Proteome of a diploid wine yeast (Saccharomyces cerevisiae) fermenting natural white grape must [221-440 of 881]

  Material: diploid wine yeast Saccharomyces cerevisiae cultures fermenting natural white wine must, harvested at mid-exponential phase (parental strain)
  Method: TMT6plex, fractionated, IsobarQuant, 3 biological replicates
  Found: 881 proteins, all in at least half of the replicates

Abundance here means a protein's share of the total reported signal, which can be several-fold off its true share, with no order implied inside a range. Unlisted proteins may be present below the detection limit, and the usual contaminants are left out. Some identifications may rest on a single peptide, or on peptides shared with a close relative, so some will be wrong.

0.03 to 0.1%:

  ABF2
  ACB1
  ADE12
  ADE13
  ADE2
  AIM29
  AIM41
  ALA1
  ALD4
  ALD6
  APE1
  ARC1
  ARG4
  ARO1
  ARO4
  ARP3
  ATP2
  ATP5
  BAT1
  BBC1
  BCY1
  BLM10
  BMH1
  BOI2
  CAR2
  CBF5
  CCP1
  CCS1
  CDC48
  CDC60
  CHC1
  CIS3
  CIT1
  COR1
  CPA2
  CPR3
  CRN1
  CYS4
  DAP2
  DCS1
  DDR48
  DPH5
  DUG1
  DYS1
  EDE1
  ERG20
  FRD1
  FRS1
  FUM1
  GAS5
  GDI1
  GLG2
  GLN4
  GLO1
  GLO3
  GLR1
  GLT1
  GPH1
  GPP1
  GPP2
  GRS1
  GRX3
  GSP1
  HES1
  HHT1
  HIS1
  HIS4
  HIS5
  HOM3
  HOR7
  HSP10
  HSP150
  HSP82
  HTB2
  HTS1
  HUG1
  HYR1
  ILS1
  ILV5
  INO1
  KRS1
  LYS2
  LYS21
  MAE1
  MAM3
  MET10
  MET14
  MET22
  MET3
  MLC1
  MTC1
  MYO3
  NCP1
  NET1
  NHP2
  NHP6B
  NIT3
  NNR2
  NOP56
  NPL3
  OLA1
  PBI2
  PCS60
  PDA1
  PDC5
  PDX3
  PHO88
  PNC1
  POR1
  PRE10
  PRX1
  PTK2
  PYC1
  RBL2
  RDI1
  REG1
  RHO1
  RNR2
  RNR4
  RPB8
  RPG1
  RPL11A
  RPL12A
  RPL17A
  RPL20A
  RPL23A
  RPL24A
  RPL34B
  RPL35A
  RPL6A
  RPN5
  RPP1A
  RPP2B
  RPS10B
  RPS12
  RPS13
  RPS18A
  RPS19A
  RPS22A
  RPS28B
  RPS30A
  RPS5
  RPS8A
  RTC3
  RTK1
  RVS161
  SBH1
  SCM4
  SDS24
  SEC53
  SEC7
  SFA1
  SHM2
  SNU13
  SOL3
  SPS100
  SRP1
  SSA4
  SSU1
  SSZ1
  STF2
  SUI3
  SUP45
  TCB3
  THI20
  THS1
  TIF11
  TIF3
  TIM44
  TKL1
  TMA22
  TOM70
  TPS1
  TPS2
  TRP5
  TRX3
  TSL1
  TUB1
  TUF1
  TUP1
  TY1B-H
  UBA1
  UBC1
  UGA2
  UGP1
  VAC8
  VMA10
  VMA13
  VPS1
  VRG4
  YBL036C
  YGL039W
  YGR126W
  YGR130C
  YHM2
  YLR257W
  YMR027W
  YMR178W
  YMR315W
  YNL208W
  YRA1
  YRO2

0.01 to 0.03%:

  ANB1
  ARO2
  ARO3
  BUG1
  EFB1
  HIS7
  HXT6
  IMD2
  NNR1
  NOP58
  QCR2
  RPL36B
  RPS29A
  SIS1
  SOD2
  SUB2
  YCR102C
  ZUO1